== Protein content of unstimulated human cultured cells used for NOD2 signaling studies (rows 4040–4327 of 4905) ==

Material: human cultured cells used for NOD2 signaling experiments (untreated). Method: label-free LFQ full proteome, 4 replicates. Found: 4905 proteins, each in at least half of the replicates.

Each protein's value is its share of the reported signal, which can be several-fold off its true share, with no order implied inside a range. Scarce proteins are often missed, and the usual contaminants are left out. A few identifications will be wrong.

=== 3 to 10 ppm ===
AAR2; ABCA2; ACSL5; ADD2; ADD3; AGO1/AGO4; AGPAT3; AGPAT5; AIFM2; AKR1C1; ALG3; ANKRD13A.
AP3S2/ARPIN; APOBEC3G; ARHGAP26; ARL2; ARL8A; ARMH3; ARRB2; ARSA; ASAH1; ATP11B; ATPAF1; B3GALT6.
BAG5; BAIAP2; BET1L; BLOC1S4; BNIP1; BPTF; BSDC1; C2orf49; CAAP1; CARD8; CCDC51; CCDC59.
CCDC88A; CCNL2; CCPG1; CDC45; CDK2AP1/CDK2AP2; CDYL; CEBPD; CHAC2; CHD1; CHEK2; CHTOP; CHUK.
CLP1; COMMD1; COMMD2; COMMD7; COQ6; CSNK1G2/CSNK1G1; CUSTOS; CUX1; CXXC1; DAB2; DAGLB; DCP2.
DDA1; DDX59; DHRS7; DHRS7B; DIAPH3; DICER1; DLG1; DNASE1L1; DPH2; DTD1; DTNBP1; DUS1L.
ECD; ECSIT; ECT2L; EEF1AKMT1; EFR3A; EIF1AD; ELL; EMC4; EMILIN2; ERAL1; ERG28; ERGIC1.
ESF1; F8A1; FAM98C; FASTKD2; FBXO3; FBXO7; FTH1; FUCA2; FYCO1; GABARAPL2; GALNT7; GATC.
GCAT; GEMIN2; GEMIN8; GLMP; GLUL; GNA15; GNPNAT1; GOLGA7; GON7; GPALPP1; GPT2; GPX7.
GSK3B; GTF2H1; HDAC10; HDAC3; HELZ; HINT3; HLTF; HSBP1; IMPACT; INTS12; JAK1; KAT8.
KIAA0319L; KRTCAP2; LAMC1; LIPA; LMF2; LRIF1; LRRC8D; LRRFIP2; LSG1; MAN1A2; MAN2B2; MBD1.
MBD2; MED12; MED19; MED20; MED24; MED30; METTL17; MFN2; MICALL1; MICU1; MID1IP1; MIEN1.
MIOS; MRFAP1; MRPL20; MRPL21; MRPL33; MRPS26; MRRF; MRTFA; MT-CYB; MTHFR; MZT2A; NAA20.
NAA80; NADK; NARS2; NAXD; NCK1; NCOR2; NDOR1; NDUFAF1; NDUFAF3; NKX2-4/NKX2-1; NOL8; NOM1.
NRBF2; NUF2; OGFRL1; ORC4; PAAF1; PACS1; PAG1; PAPSS1; PCNT; PDE6D; PDRG1; PGM3.
PHKB; PHRF1; PIAS1; PIGK; PJA2; PKN2; PLK1; POGLUT3; POLR1F; POLR2I; POLR3C; POLRMT.
POP4; POP7; PPHLN1; PPP1R3D; PRKCI; PRKD2; PRPF39; PRUNE1; PTPN9; PUDP; PUM2; PXMP2.
RASA3; RBIS; RECQL4; RHOC; RNF170; RNF31; RPAP1; RPP25; RPP38; RPS19BP1; RRP36; SAMD1.
SAP30; SDAD1; SEC23A; SEPTIN3; SETD7; SETX; SGF29; SIRT6; SLC25A20; SLC25A4; SLC27A3; SLC27A4.
SLC4A2; SLC67A1; SLX9; SMAP1; SMARCAD1; SMC5; SMG9; SMIM20; SNX11; SPIN1; SPTLC2; STAM.
STARD3NL; STK11IP; STK3; STX16; STX18; SYF2; TAB1; TAF4; TANK; TARBP2; TBC1D1; THEMIS2.
THG1L; TIMELESS; TIMM23/TIMM23B; TJAP1; TMEM164; TMEM223; TMEM87A; TMT1A; TMUB1; TRAF6; TRAM1; TRAPPC4.
TRMT61A; TSC2; TTC33; TTF2; TUBGCP6; TXNL4A; UBP1; UBTD2/UBTD1; UQCC4; URI1; UVRAG; WDR41.
WDR47; YARS2; YEATS4; YRDC; YTHDC2; ZC3H7B; ZFP36L2; ZMIZ1; ZMYM2; ZNF24; ZNF644; ZYG11B.